**Bos taurus HARS1 (Histidine--tRNA ligase, cytoplasmic)**

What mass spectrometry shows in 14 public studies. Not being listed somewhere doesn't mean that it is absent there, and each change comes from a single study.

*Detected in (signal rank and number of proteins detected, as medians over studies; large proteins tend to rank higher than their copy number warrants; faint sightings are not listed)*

• submandibular gland; no. 380 of 3100 (1 study)
• MDBK cells; no. 560 of 3100 (1 study)
• MDBK cells (Bos taurus with Caprine alphaherpesvirus 1); no. 580 of 3100 (1 study)
• rumen epithelium; no. 600 of 3000 (1 study)
• cumulus cells; no. 540 of 2100 (1 study)
• arcuate nucleus; no. 840 of 4300 (1 study)
• myoblasts; no. 1000 of 4800 (1 study)
• liver; no. 420 of 720 (1 study)
• rumen wall; no. 380 of 560 (1 study)
• granulosa cells; no. 1100 of 4100 (1 study)
• blastocyst; no. 820 of 2300 (1 study)
• anterior pituitary; no. 1100 of 3800 (1 study)
• kidney; no. 1400 of 5200 (1 study)
• testis; no. 1400 of 4400 (1 study)
• corpus luteum; no. 1000 of 1700 (1 study)

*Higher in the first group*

• heat inactivation after EV depletion vs no heat inactivation [small extracellular vesicles isolated by ultracentrifugation from foetal bovine serum]: 3.1× (n=3)
• heat inactivation after EV depletion vs heat inactivation before EV depletion [small extracellular vesicles isolated by ultracentrifugation from foetal bovine serum]: 1.7× (n=3)